Bos taurus Phosphoglucomutase-1 (PGM1) [Q08DP0]

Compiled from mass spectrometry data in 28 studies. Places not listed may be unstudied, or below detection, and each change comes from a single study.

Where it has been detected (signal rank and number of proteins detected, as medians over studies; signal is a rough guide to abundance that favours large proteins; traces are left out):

  longissimus thoracis muscle: no. 24 of 600 (1 study)
  skeletal muscle: no. 30 of 580 (2 studies, 23 to 36)
  submandibular gland: no. 86 of 3100 (1 study)
  anterior pituitary: no. 200 of 3800 (1 study)
  liver: no. 92 of 720 (1 study)
  arcuate nucleus: no. 260 of 4300 (1 study)
  kidney: no. 290 of 5200 (1 study)
  foodcrust: no. 67 of 230 (1 study)
  cerebral cortex: no. 160 of 1200 (1 study)
  vitreous humor: no. 170 of 1200 (1 study)
  rumen epithelium: no. 280 of 3000 (1 study)
  milk somatic cells: no. 390 of 1500 (1 study)
  myoblasts: no. 710 of 4800 (1 study)
  MDBK cells: no. 590 of 3100 (1 study)
  testis: no. 720 of 4400 (1 study)
  MDBK cells (Bos taurus with Caprine alphaherpesvirus 1): no. 620 of 3100 (1 study)
  endometrial epithelial cells: no. 500 of 1700 (1 study)
  granulosa cells: no. 810 of 4100 (1 study)
  corpus luteum: no. 540 of 1700 (1 study)
  rumen wall: no. 320 of 560 (1 study)
  blastocyst: no. 730 of 2300 (1 study)
  cumulus cells: no. 740 of 2100 (1 study)
  embryo: no. 910 of 1700 (1 study)
  sperm: no. 1100 of 2100 (2 studies)

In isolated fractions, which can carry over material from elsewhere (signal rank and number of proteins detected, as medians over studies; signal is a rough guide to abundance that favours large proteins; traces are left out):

  vitreous humor, extracellular vesicles: no. 82 of 970 (1 study)
  fetal bovine serum, small extracellular vesicles: no. 140 of 800 (1 study)
  BL20 cells, extracellular vesicles (Bos taurus with Theileria annulata): no. 190 of 810 (1 study)
  rod outer segments, membranes: no. 380 of 2900 (1 study)

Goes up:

  dexamethasone vs untreated — culture medium of knee articular cartilage explants from 1-2-week-old calves — 1.7× (n=3)
  pregnancy month >7 vs month 1-2 — corpus luteum of German Fleckvieh dairy cows — 1.6× (n=8)
  heat inactivation after EV depletion vs no heat inactivation — small extracellular vesicles isolated by ultracentrifugation from foetal bovine serum — 2.5× (n=3)
  heat inactivation after EV depletion vs heat inactivation before EV depletion — small extracellular vesicles isolated by ultracentrifugation from foetal bovine serum — 2× (n=3)

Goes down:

  mechanical injury vs uninjured — culture medium of knee articular cartilage explants from 1-2-week-old calves — 4.1× (n=3)